Saccharomyces cerevisiae TPN1 – Vitamin B6 transporter TPN1

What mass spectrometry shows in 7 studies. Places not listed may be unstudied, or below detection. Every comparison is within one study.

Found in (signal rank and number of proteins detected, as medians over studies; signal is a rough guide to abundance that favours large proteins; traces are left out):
• cultured cells	no. 2800 of 4200 (2 studies, 2600 to 2900)

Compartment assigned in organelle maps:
• plasma membrane	yeast cells

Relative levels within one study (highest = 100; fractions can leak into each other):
• fractions of cultured cells: ER membranes, Rtn1 immunoisolation 100, carbonate-washed membranes 48, crude membranes 22, whole 10

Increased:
• 2 h recovery vs YPE growth, wild type, in Saccharomyces cerevisiae cells: 5.3x (n=3)
• vps1 deletion vs wild type, in vacuoles isolated from Saccharomyces cerevisiae cells: 3.2x (n=3)

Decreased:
• 2 h glycerol at 37°C vs glucose, wild type, in Saccharomyces cerevisiae BY4741 cells: 3.9x (n=4)
• desiccated and rehydrated soluble fraction vs total lysate, in clarified lysate of Saccharomyces cerevisiae BY4742 cells from log-phase culture: quantified only in total lysate (n=3)